**Danio rerio pygmb Alpha-1,4 glucan phosphorylase**

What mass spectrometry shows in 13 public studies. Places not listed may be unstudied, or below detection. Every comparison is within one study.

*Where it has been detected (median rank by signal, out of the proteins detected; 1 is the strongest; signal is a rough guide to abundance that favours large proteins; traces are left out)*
* atrium | #37 of 5300 (1 study)
* ventricle | #37 of 5000 (1 study)
* heart ventricle | #31 of 440 (1 study)
* heart | #64 of 1200 (1 study)
* heart atrium | #89 of 830 (1 study)
* eye | #130 of 1700 (2 studies, 120 to 140)
* medulla oblongata | #90 of 580 (1 study)
* tectum and habenula | #100 of 720 (1 study)
* telencephalon | #170 of 700 (1 study)
* gut | #150 of 480 (1 study)
* sperm | #720 of 4700 (1 study)
* larva | #460 of 1300 (1 study)
* larval trunk | #1600 of 5700 (1 study)
* embryo | #890 of 1500 (1 study)

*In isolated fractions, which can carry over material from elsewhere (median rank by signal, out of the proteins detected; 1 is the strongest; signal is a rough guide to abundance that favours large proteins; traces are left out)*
* retina photoreceptors, outer segments | #22 of 1000 (1 study)
* heart ventricle, half-decellularized extracellular matrix | #50 of 370 (1 study)
* heart ventricle, decellularized extracellular matrix | #60 of 360 (1 study)
* brain, myelin | #110 of 480 (1 study)